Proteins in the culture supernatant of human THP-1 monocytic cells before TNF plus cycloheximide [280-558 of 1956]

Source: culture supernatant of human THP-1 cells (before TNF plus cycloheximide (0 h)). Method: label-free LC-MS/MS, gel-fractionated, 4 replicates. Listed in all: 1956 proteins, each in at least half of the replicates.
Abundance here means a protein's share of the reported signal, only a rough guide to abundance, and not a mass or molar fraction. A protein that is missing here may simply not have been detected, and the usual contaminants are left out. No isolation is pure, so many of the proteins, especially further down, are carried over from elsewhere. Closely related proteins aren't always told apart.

FDPS (Farnesyl pyrophosphate synthase): 550 ppm, known location: cytoplasm; GGCT (Gamma-glutamylcyclotransferase): 530 ppm; LASP1 (LIM and SH3 domain protein 1): 530 ppm, known location: cytoplasm and cell cortex; HADH (Hydroxyacyl-coenzyme A dehydrogenase, mitochondrial): 530 ppm, known location: mitochondrion; TRIM28 (Transcription intermediary factor 1-beta): 530 ppm, known location: nucleus; NID1 (Nidogen-1): 520 ppm, known location: secreted and extracellular space; SERPINH1 (Serpin H1): 520 ppm, known location: endoplasmic reticulum; BUB3 (Mitotic checkpoint protein BUB3): 520 ppm, known location: nucleus and chromosome; PSMA3 (Proteasome subunit alpha type-3): 520 ppm, known location: cytoplasm and nucleus; GMFG (Glia maturation factor gamma): 510 ppm; LMNB1 (Lamin-B1): 510 ppm, known location: nucleus; AKR7A2 (Aflatoxin B1 aldehyde reductase member 2): 500 ppm, known location: mitochondrion and Golgi; ADH5 (Alcohol dehydrogenase class-3): 500 ppm, known location: cytoplasm; RPL18 (Large ribosomal subunit protein eL18): 500 ppm, known location: cytoplasm and cytosol; APLP2 (Amyloid beta precursor like protein 2): 500 ppm, known location: cell membrane and nucleus; AKR1B1 (Aldo-keto reductase family 1 member B1): 500 ppm, known location: cytoplasm; PCMT1 (Protein-L-isoaspartate(D-aspartate) O-methyltransferase): 500 ppm, known location: cytoplasm and cytosol.
DDX39B (Spliceosome RNA helicase DDX39B): 500 ppm, known location: nucleus and cytoplasm; HNRNPAB (Heterogeneous nuclear ribonucleoprotein A/B): 500 ppm, known location: nucleus and cytoplasm; DBI (Acyl-CoA-binding protein): 500 ppm, detected in 3 of 4, known location: endoplasmic reticulum and Golgi; SERPINF1 (Pigment epithelium-derived factor): 490 ppm, known location: secreted and melanosome; TUBB4B (Tubulin beta-4B chain): 490 ppm, known location: cytoplasm and cytoskeleton; UBE2K (Ubiquitin-conjugating enzyme E2 K): 490 ppm, known location: cytoplasm; GNAI2 (Guanine nucleotide-binding protein G(i) subunit alpha-2): 490 ppm, known location: cytoplasm and cytoskeleton; JUP (Junction plakoglobin): 490 ppm, known location: cell junction and adherens junction; CYCS (Cytochrome c): 490 ppm, known location: mitochondrion; LMAN2 (Vesicular integral-membrane protein VIP36): 490 ppm, known location: endoplasmic reticulum and Golgi; COL1A1 (Collagen alpha-1(I) chain): 480 ppm, known location: secreted and extracellular space; RAC1 (Ras-related C3 botulinum toxin substrate 1): 480 ppm, known location: cell membrane and melanosome; HSP90AB2P (Putative heat shock protein HSP 90-beta 2): 480 ppm, known location: cytoplasm; AKR1A1 (Aldo-keto reductase family 1 member A1): 480 ppm, known location: cytoplasm and cytosol; TSNAX (Translin-associated protein X): 480 ppm, known location: cytoplasm and perinuclear region; RHOA (Transforming protein RhoA): 480 ppm, known location: cell membrane and cytoplasm; U2AF2 (Splicing factor U2AF 65 kDa subunit): 470 ppm, known location: nucleus.
HDGF (Hepatoma-derived growth factor): 470 ppm, known location: nucleus and cytoplasm; NPEPPS (Puromycin-sensitive aminopeptidase): 470 ppm, known location: cytoplasm and cytosol; PHGDH (D-3-phosphoglycerate dehydrogenase): 470 ppm; FEN1 (Flap endonuclease 1): 470 ppm, known location: nucleus and nucleolus; PPP2CB/PPP2CA (Serine/threonine-protein phosphatase 2A catalytic subunit beta isoform): 470 ppm, known location: cytoplasm and nucleus; DSP (Desmoplakin): 470 ppm, known location: cell junction and desmosome; SEPTIN7 (Septin-7): 470 ppm, known location: cytoplasm and chromosome; XRCC6 (X-ray repair cross-complementing protein 6): 470 ppm, known location: nucleus and chromosome; CCT2 (T-complex protein 1 subunit beta): 460 ppm, known location: cytoplasm; SYCP1 (Synaptonemal complex protein 1): 460 ppm, known location: nucleus and chromosome; TUFM (Elongation factor Tu, mitochondrial): 460 ppm, known location: mitochondrion; ABCF1 (ATP-binding cassette sub-family F member 1): 450 ppm, known location: cytoplasm and nucleus; POLR2H (DNA-directed RNA polymerases I, II, and III subunit RPABC3): 450 ppm, known location: nucleus and nucleolus; PSMA4 (Proteasome subunit alpha type-4): 450 ppm, known location: cytoplasm and nucleus; CCT6A (T-complex protein 1 subunit zeta): 450 ppm, known location: cytoplasm; RPS26/RPS26P11 (Small ribosomal subunit protein eS26): 440 ppm, known location: cytoplasm and cytosol; COTL1 (Coactosin-like protein): 440 ppm, known location: cytoplasm and cytoskeleton.
H2AZ2/H2AZ1 (Histone H2A.V): 440 ppm, known location: nucleus and chromosome; PSMB7 (Proteasome subunit beta type-7): 440 ppm, known location: cytoplasm and nucleus; NACA (Nascent polypeptide-associated complex subunit alpha, muscle-specific form): 440 ppm, known location: cytoplasm and nucleus; PHPT1 (14 kDa phosphohistidine phosphatase): 430 ppm, known location: cytoplasm; CALU (Calumenin): 430 ppm, known location: endoplasmic reticulum and Golgi; NPC2 (NPC intracellular cholesterol transporter 2): 430 ppm, known location: secreted and endoplasmic reticulum; SAE1 (SUMO-activating enzyme subunit 1): 420 ppm, known location: nucleus; CMPK1 (UMP-CMP kinase): 420 ppm, known location: nucleus and cytoplasm; UBE2D3/UBE2D2 (Ubiquitin-conjugating enzyme E2 D3): 420 ppm, known location: cell membrane and endosome membrane; ANP32E (Acidic leucine-rich nuclear phosphoprotein 32 family member E): 420 ppm, known location: cytoplasm and nucleus; PPIE (Peptidyl-prolyl cis-trans isomerase E): 420 ppm, known location: nucleus; MSN (Moesin): 420 ppm, known location: cell membrane and cytoplasm; EZR (Ezrin): 410 ppm, known location: apical cell membrane and cell projection; ACTL6A (Actin-like protein 6A): 410 ppm, known location: nucleus; TPP2 (Tripeptidyl-peptidase 2): 410 ppm, known location: cytoplasm and nucleus; BCCIP (BRCA2 and CDKN1A-interacting protein): 410 ppm, known location: nucleus and cytoplasm; CAPG (Macrophage-capping protein): 410 ppm, known location: nucleus and cytoplasm.
SRSF7 (Serine/arginine-rich splicing factor 7): 410 ppm, known location: nucleus and cytoplasm; CSE1L (Exportin-2): 410 ppm, known location: cytoplasm and nucleus; GATD3 (Glutamine amidotransferase-like class 1 domain-containing protein 3, mitochondrial): 400 ppm, known location: mitochondrion; ADK (Adenosine kinase): 400 ppm, known location: nucleus and cytoplasm; PDXK (Pyridoxal kinase): 400 ppm, known location: cytoplasm and cytosol; ARL8B/ARL8A (ADP-ribosylation factor-like protein 8B): 400 ppm, known location: late endosome membrane and lysosome; IDI1 (Isopentenyl-diphosphate Delta-isomerase 1): 400 ppm, known location: peroxisome; CCT4 (T-complex protein 1 subunit delta): 400 ppm, known location: cytoplasm and melanosome; HSPH1 (Heat shock protein 105 kDa): 400 ppm, known location: cytoplasm; PRKCSH (Glucosidase 2 subunit beta): 400 ppm, known location: endoplasmic reticulum; HLA-B (HLA class I histocompatibility antigen, B alpha chain): 400 ppm, known location: cell membrane and endoplasmic reticulum; GGH (Gamma-glutamyl hydrolase): 400 ppm, known location: secreted and extracellular space; DCTN1 (Dynactin subunit 1): 400 ppm, known location: cytoplasm and cytoskeleton; PSMC6 (26S proteasome regulatory subunit 10B): 400 ppm, known location: cytoplasm and nucleus; ANXA5 (Annexin A5): 390 ppm; ANXA4 (Annexin A4): 390 ppm, known location: zymogen granule membrane; CDC37 (Hsp90 co-chaperone Cdc37): 390 ppm, known location: cytoplasm.
GSDMA (Gasdermin-A): 390 ppm, known location: cytoplasm and perinuclear region; EIF3K (Eukaryotic translation initiation factor 3 subunit K): 390 ppm, known location: nucleus and cytoplasm; HMGB3 (High mobility group protein B3): 390 ppm, known location: nucleus and chromosome; NIT2 (Omega-amidase NIT2): 390 ppm, known location: cytoplasm; DDAH2 (Putative hydrolase DDAH2): 390 ppm, known location: cytoplasm and mitochondrion; LRRC59 (Leucine-rich repeat-containing protein 59): 380 ppm, known location: microsome membrane and endoplasmic reticulum; SERPINB6 (Serpin B6): 380 ppm, known location: cytoplasm; CAND1 (Cullin-associated NEDD8-dissociated protein 1): 380 ppm, known location: cytoplasm and nucleus; UROD (Uroporphyrinogen decarboxylase): 380 ppm, known location: cytoplasm and cytosol; ACAT1 (Acetyl-CoA acetyltransferase, mitochondrial): 380 ppm, known location: mitochondrion; EIF3G (Eukaryotic translation initiation factor 3 subunit G): 380 ppm, known location: cytoplasm and nucleus; RBM3 (RNA-binding protein 3): 380 ppm, known location: nucleus and cytoplasm; GLO1 (Lactoylglutathione lyase): 380 ppm; PSMB5 (Proteasome subunit beta type-5): 380 ppm, known location: cytoplasm and nucleus; RPS15 (Small ribosomal subunit protein uS19): 380 ppm, known location: cytoplasm; NAGLU (Alpha-N-acetylglucosaminidase): 380 ppm, known location: lysosome; GRB2 (Growth factor receptor-bound protein 2): 380 ppm, known location: nucleus and cytoplasm.
CSTB (Cystatin-B): 380 ppm, known location: cytoplasm and nucleus; RPS21 (Small ribosomal subunit protein eS21): 370 ppm, known location: cytoplasm and cytosol; XRCC5 (X-ray repair cross-complementing protein 5): 370 ppm, known location: nucleus and nucleolus; NUDT1 (Oxidized purine nucleoside triphosphate hydrolase): 370 ppm, known location: cytoplasm and cytosol; ATP5F1A (ATP synthase F(1) complex subunit alpha, mitochondrial): 370 ppm, known location: mitochondrion and cell membrane; DDB1 (DNA damage-binding protein 1): 370 ppm, known location: cytoplasm and nucleus; RPL9 (Large ribosomal subunit protein uL6): 370 ppm, known location: cytoplasm; RPL23A (Large ribosomal subunit protein uL23): 370 ppm, known location: cytoplasm and nucleus; STRAP (Serine-threonine kinase receptor-associated protein): 370 ppm, known location: cytoplasm and nucleus; GOT1 (Aspartate aminotransferase, cytoplasmic): 370 ppm, known location: cytoplasm; ELAVL1 (ELAV-like protein 1): 360 ppm, known location: cytoplasm and nucleus; VPS26A (Vacuolar protein sorting-associated protein 26A): 360 ppm, known location: cytoplasm and endosome membrane; VIM (Vimentin): 360 ppm, known location: cytoplasm and cytoskeleton; TXNDC12 (Thioredoxin domain-containing protein 12): 360 ppm, known location: endoplasmic reticulum; ARPC1B (Actin-related protein 2/3 complex subunit 1B): 360 ppm, known location: cytoplasm and cytoskeleton; PTGES3 (Prostaglandin E synthase 3): 350 ppm, known location: cytoplasm; HNRNPDL (Heterogeneous nuclear ribonucleoprotein D-like): 350 ppm, known location: nucleus and cytoplasm.
CCT3 (T-complex protein 1 subunit gamma): 350 ppm, known location: cytoplasm; SDCBP (Syntenin-1): 350 ppm, known location: cell junction and focal adhesion; HYOU1 (Hypoxia up-regulated protein 1): 350 ppm, known location: endoplasmic reticulum; SEPTIN2 (Septin-2): 350 ppm, known location: cytoplasm and cytoskeleton; GOT2 (Aspartate aminotransferase, mitochondrial): 350 ppm, known location: mitochondrion and cell membrane; TLN1 (Talin-1): 350 ppm, known location: cell projection and ruffle membrane; LSM2 (U6 snRNA-associated Sm-like protein LSm2): 350 ppm, known location: nucleus; HSPA9 (Stress-70 protein, mitochondrial): 350 ppm, known location: mitochondrion and nucleus; OSTF1 (Osteoclast-stimulating factor 1): 340 ppm, known location: cytoplasm; CCT5 (T-complex protein 1 subunit epsilon): 340 ppm, known location: cytoplasm and cytoskeleton; PAFAH1B2 (Platelet-activating factor acetylhydrolase IB subunit alpha2): 340 ppm, detected in 3 of 4, known location: cytoplasm; RPL7A (Large ribosomal subunit protein eL8): 340 ppm, known location: cytoplasm; MCM3 (DNA replication licensing factor MCM3): 340 ppm, known location: nucleus and chromosome; RCC2 (Protein RCC2): 340 ppm, known location: nucleus and nucleolus; NUTF2 (Nuclear transport factor 2): 330 ppm, known location: cytoplasm and cytosol; RPS4X (Small ribosomal subunit protein eS4, X isoform): 330 ppm, known location: cytoplasm and nucleus; EIF1 (Eukaryotic translation initiation factor 1): 330 ppm, known location: cytoplasm.
HNRNPA0 (Heterogeneous nuclear ribonucleoprotein A0): 330 ppm, known location: nucleus; PARP1 (Poly [ADP-ribose] polymerase 1): 330 ppm, known location: chromosome and nucleus; RPL30 (Large ribosomal subunit protein eL30): 330 ppm, known location: cytoplasm; SORD (Sorbitol dehydrogenase): 330 ppm, known location: mitochondrion and cell projection; PAICS (Bifunctional phosphoribosylaminoimidazole carboxylase/phosphoribosylaminoimidazole succinocarboxamide synthetase): 330 ppm; PSMD11 (26S proteasome non-ATPase regulatory subunit 11): 330 ppm, known location: nucleus and cytoplasm; TCP1 (T-complex protein 1 subunit alpha): 330 ppm, known location: cytoplasm and cytosol; OTUB1 (Ubiquitin thioesterase OTUB1): 330 ppm, known location: cytoplasm; EIF3B (Eukaryotic translation initiation factor 3 subunit B): 330 ppm, known location: cytoplasm and stress granule; COPS4 (COP9 signalosome complex subunit 4): 320 ppm, known location: cytoplasm and nucleus; TXNL1 (Thioredoxin-like protein 1): 320 ppm, known location: cytoplasm and nucleus; GNPDA1 (Glucosamine-6-phosphate deaminase 1): 320 ppm, known location: cytoplasm; IGFBP2 (Insulin-like growth factor-binding protein 2): 320 ppm, known location: secreted; CBR1 (Carbonyl reductase [NADPH] 1): 320 ppm, known location: cytoplasm; COPE (Coatomer subunit epsilon): 320 ppm, known location: cytoplasm and Golgi; PSAT1 (Phosphoserine aminotransferase): 320 ppm; ALYREF (THO complex subunit 4): 320 ppm, known location: nucleus and cytoplasm.
EIF4A3 (Eukaryotic initiation factor 4A-III): 320 ppm, known location: nucleus and cytoplasm; RPS27 (Small ribosomal subunit protein eS27): 320 ppm, known location: cytoplasm and nucleus; SNRPA (U1 small nuclear ribonucleoprotein A): 320 ppm, known location: nucleus; CCT8 (T-complex protein 1 subunit theta): 320 ppm, known location: cytoplasm and cytoskeleton; MCM2 (DNA replication licensing factor MCM2): 320 ppm, known location: nucleus and chromosome; UBA2 (SUMO-activating enzyme subunit 2): 310 ppm, known location: cytoplasm and nucleus; ACTR1A (Alpha-centractin): 310 ppm, known location: cytoplasm and cytoskeleton; BTF3 (Transcription factor BTF3): 310 ppm, known location: cytoplasm and nucleus; DNPH1 (5-hydroxymethyl-dUMP N-hydrolase): 310 ppm, known location: cytoplasm and nucleus; RPS14 (Small ribosomal subunit protein uS11): 310 ppm, known location: cytoplasm and nucleus; SSH2 (Protein phosphatase Slingshot homolog 2): 300 ppm, detected in 2 of 4, known location: cytoplasm and cytoskeleton; CLIC4 (Chloride intracellular channel protein 4): 300 ppm, known location: cytoplasm and cytoskeleton; RPS25 (Small ribosomal subunit protein eS25): 300 ppm, known location: cytoplasm; MCM6 (DNA replication licensing factor MCM6): 300 ppm, known location: nucleus and chromosome; PLIN3 (Perilipin-3): 300 ppm, known location: lipid droplet and endosome membrane; NUDT21 (Cleavage and polyadenylation specificity factor subunit 5): 300 ppm, known location: nucleus and cytoplasm; HEBP2 (Heme-binding protein 2): 300 ppm, known location: cytoplasm and mitochondrion.
TBCA (Tubulin-specific chaperone A): 300 ppm, known location: cytoplasm and cytoskeleton; NASP (Nuclear autoantigenic sperm protein): 300 ppm, known location: cytoplasm and nucleus; VBP1 (Prefoldin subunit 3): 300 ppm, known location: cytoplasm and nucleus; HMGN1 (Non-histone chromosomal protein HMG-14): 300 ppm, known location: nucleus and cytoplasm; HNRNPR (Heterogeneous nuclear ribonucleoprotein R): 300 ppm, known location: nucleus and microsome; ERH (Enhancer of rudimentary homolog): 290 ppm, known location: nucleus; CTSA (Lysosomal protective protein): 290 ppm, known location: lysosome; MAT2B (Methionine adenosyltransferase 2 subunit beta): 290 ppm; PABPC1 (Polyadenylate-binding protein 1): 290 ppm, known location: cytoplasm and stress granule; RPA3 (Replication protein A 14 kDa subunit): 290 ppm, known location: nucleus; KIF5A (Kinesin heavy chain isoform 5A): 290 ppm, detected in 3 of 4, known location: cytoplasm and perinuclear region; PPP1CA (Serine/threonine-protein phosphatase PP1-alpha catalytic subunit): 280 ppm, known location: cytoplasm and nucleus; CCT7 (T-complex protein 1 subunit eta): 280 ppm, known location: cytoplasm; FAM107B (Protein FAM107B): 280 ppm; EIF3I (Eukaryotic translation initiation factor 3 subunit I): 280 ppm, known location: cytoplasm; GPX1 (Glutathione peroxidase 1): 280 ppm, known location: cytoplasm and mitochondrion; DCPS (m7GpppX diphosphatase): 280 ppm, known location: cytoplasm and nucleus.
WDR1 (WD repeat-containing protein 1): 280 ppm, known location: cytoplasm and cytoskeleton; ATIC (Bifunctional purine biosynthesis protein ATIC): 280 ppm, known location: cytoplasm and cytosol; SKIC8 (Superkiller complex protein 8): 280 ppm, known location: nucleus and cytoplasm; ACADM (Medium-chain specific acyl-CoA dehydrogenase, mitochondrial): 280 ppm, known location: mitochondrion; TALDO1 (Transaldolase): 280 ppm, known location: nucleus and cytoplasm; ERP44 (Endoplasmic reticulum resident protein 44): 280 ppm, known location: endoplasmic reticulum; IGFBP7 (Insulin-like growth factor-binding protein 7): 280 ppm, known location: secreted; ERAP1 (Endoplasmic reticulum aminopeptidase 1): 280 ppm, known location: endoplasmic reticulum; HSPA1A/HSPA1B (Heat shock 70 kDa protein 1A): 280 ppm, known location: cytoplasm and nucleus; CZIB (CXXC motif containing zinc binding protein): 280 ppm, detected in 3 of 4; G3BP1 (Ras GTPase-activating protein-binding protein 1): 280 ppm, known location: cytoplasm and cytosol; ECI1 (Enoyl-CoA delta isomerase 1, mitochondrial): 280 ppm, known location: mitochondrion; PLEK (Pleckstrin): 270 ppm; GRHPR (Glyoxylate reductase/hydroxypyruvate reductase): 270 ppm; SSBP1 (Single-stranded DNA-binding protein, mitochondrial): 270 ppm, known location: mitochondrion; PDCD5 (Programmed cell death protein 5): 270 ppm; PSAP (Prosaposin): 270 ppm, known location: lysosome and secreted.
SPARC (SPARC): 270 ppm, known location: secreted and extracellular space; GLTP (Glycolipid transfer protein): 270 ppm, detected in 2 of 4, known location: cytoplasm; RSU1 (Ras suppressor protein 1): 270 ppm; CAPZA2 (F-actin-capping protein subunit alpha-2): 270 ppm; PIN1 (Peptidyl-prolyl cis-trans isomerase NIMA-interacting 1): 270 ppm, known location: nucleus and cytoplasm; HNRNPM (Heterogeneous nuclear ribonucleoprotein M): 270 ppm, known location: nucleus and nucleolus; XPO1 (Exportin-1): 270 ppm, known location: cytoplasm and nucleus; RAB11B (Ras-related protein Rab-11B): 260 ppm, known location: recycling endosome membrane and cytoplasmic vesicle; SCP2 (Sterol carrier protein 2): 260 ppm, known location: peroxisome and cytoplasm; NRAS (GTPase NRas): 260 ppm, known location: cell membrane and Golgi; ATG4B (Cysteine protease ATG4B): 260 ppm, known location: cytoplasm and cytosol; ENOPH1 (Enolase-phosphatase E1): 260 ppm, known location: cytoplasm and nucleus; BROX (BRO1 domain-containing protein BROX): 260 ppm, known location: nucleus; SOD2 (Superoxide dismutase [Mn], mitochondrial): 260 ppm, known location: mitochondrion; WDR77 (Methylosome protein WDR77): 260 ppm, known location: nucleus and cytoplasm; COPZ1 (Coatomer subunit zeta-1): 260 ppm, known location: cytoplasm and Golgi; COL1A2 (Collagen alpha-2(I) chain): 260 ppm, known location: secreted and extracellular space.
GPX4 (Phospholipid hydroperoxide glutathione peroxidase GPX4): 260 ppm, known location: mitochondrion and cytoplasm; GSN (Gelsolin): 260 ppm, known location: cytoplasm and cytoskeleton; FUS (RNA-binding protein FUS): 260 ppm, known location: nucleus; CRKL (Crk-like protein): 250 ppm; TNFAIP8 (Tumor necrosis factor alpha-induced protein 8): 250 ppm, known location: cytoplasm; EIF4H (Eukaryotic translation initiation factor 4H): 250 ppm, known location: cytoplasm and perinuclear region; PFDN4 (Prefoldin subunit 4): 250 ppm, known location: nucleus and cytoplasm; DHX9 (ATP-dependent RNA helicase A): 250 ppm, known location: nucleus and nucleoplasm; DNAJB11 (DnaJ homolog subfamily B member 11): 250 ppm, known location: endoplasmic reticulum; AGA (N(4)-(beta-N-acetylglucosaminyl)-L-asparaginase): 250 ppm, known location: lysosome; RPL23 (Large ribosomal subunit protein uL14): 250 ppm, known location: cytoplasm; PGM2 (Phosphopentomutase): 240 ppm, known location: cytoplasm and cytosol; ANXA2/ANXA2P2 (Annexin A2): 240 ppm, known location: secreted and extracellular space; VTA1 (Vacuolar protein sorting-associated protein VTA1 homolog): 240 ppm, known location: cytoplasm and endosome membrane; PFAS (Phosphoribosylformylglycinamidine synthase): 240 ppm, known location: cytoplasm; HNRNPL (Heterogeneous nuclear ribonucleoprotein L): 240 ppm, known location: nucleus and nucleoplasm; CDK1 (Cyclin-dependent kinase 1): 240 ppm, known location: nucleus and cytoplasm.
TPM3 (Tropomyosin alpha-3 chain): 240 ppm, known location: cytoplasm and cytoskeleton; VAT1 (Synaptic vesicle membrane protein VAT-1 homolog): 240 ppm, known location: cytoplasm and mitochondrion; RPS10/RPS10P5 (Small ribosomal subunit protein eS10): 240 ppm, known location: cytoplasm and nucleus; PDCD6IP (Programmed cell death 6-interacting protein): 240 ppm, known location: cytoplasm and cytosol; TUBA4A (Tubulin alpha-4A chain): 230 ppm, known location: cytoplasm and cytoskeleton; AIF1 (Allograft inflammatory factor 1): 230 ppm, known location: cytoplasm and cytoskeleton; TRA2B (Transformer-2 protein homolog beta): 230 ppm, known location: nucleus; ACO2 (Aconitate hydratase, mitochondrial): 230 ppm, known location: mitochondrion; NAPA (Alpha-soluble NSF attachment protein): 230 ppm, known location: cell membrane; NSFL1C (NSFL1 cofactor p47): 230 ppm, known location: nucleus and Golgi; DHFR (Dihydrofolate reductase): 230 ppm, known location: mitochondrion and cytoplasm; PPP2R1A (Serine/threonine-protein phosphatase 2A 65 kDa regulatory subunit A alpha isoform): 230 ppm, known location: cytoplasm and nucleus; PSMC2 (26S proteasome regulatory subunit 7): 230 ppm, known location: cytoplasm; VPS29 (Vacuolar protein sorting-associated protein 29): 230 ppm, known location: cytoplasm and membrane; ILF3 (Interleukin enhancer-binding factor 3): 230 ppm, known location: nucleus and nucleolus; BLVRA (Biliverdin reductase A): 230 ppm, known location: cytoplasm and cytosol; AARS1 (Alanine--tRNA ligase, cytoplasmic): 230 ppm, known location: cytoplasm and nucleus.
ACO1 (Cytoplasmic aconitate hydratase): 230 ppm, known location: cytoplasm and cytosol; CORO1A (Coronin-1A): 220 ppm, known location: cytoplasm and cytoskeleton; ALCAM (CD166 antigen): 220 ppm, known location: cell membrane and cell projection; GARS1 (Glycine--tRNA ligase): 220 ppm, known location: cytoplasm and cell projection; H1-2 (Histone H1.2): 220 ppm, known location: nucleus and chromosome; VPS13C (Intermembrane lipid transfer protein VPS13C): 220 ppm, known location: mitochondrion and lipid droplet; COPA (Coatomer subunit alpha): 220 ppm, known location: cytoplasm and Golgi; XPOT (Exportin-T): 220 ppm, known location: nucleus and cytoplasm; SDF4 (45 kDa calcium-binding protein): 220 ppm, known location: Golgi and cytoplasm; PGP (Glycerol-3-phosphate phosphatase): 220 ppm; RPS5 (Small ribosomal subunit protein uS7): 220 ppm, known location: cytoplasm and nucleus; GBE1 (1,4-alpha-glucan-branching enzyme): 220 ppm; FKBP2 (Peptidyl-prolyl cis-trans isomerase FKBP2): 220 ppm, known location: endoplasmic reticulum; ACP1 (Low molecular weight phosphotyrosine protein phosphatase): 220 ppm, known location: cytoplasm; DSTN (Destrin): 220 ppm, detected in 3 of 4; RBBP7 (Histone-binding protein RBBP7): 220 ppm, known location: nucleus; PAFAH1B1 (Platelet-activating factor acetylhydrolase IB subunit beta): 220 ppm, known location: cytoplasm and cytoskeleton.
TIMP2 (Metalloproteinase inhibitor 2): 220 ppm, known location: secreted; USP5 (Ubiquitin carboxyl-terminal hydrolase 5): 220 ppm, known location: cytoplasm and stress granule; TPD52L2 (Tumor protein D54): 210 ppm; WARS1 (Tryptophan--tRNA ligase, cytoplasmic): 210 ppm, known location: cytoplasm; PDHB (Pyruvate dehydrogenase E1 component subunit beta, mitochondrial): 210 ppm, known location: mitochondrion; SND1 (Staphylococcal nuclease domain-containing protein 1): 210 ppm, known location: cytoplasm and nucleus; PSMD14 (26S proteasome non-ATPase regulatory subunit 14): 210 ppm.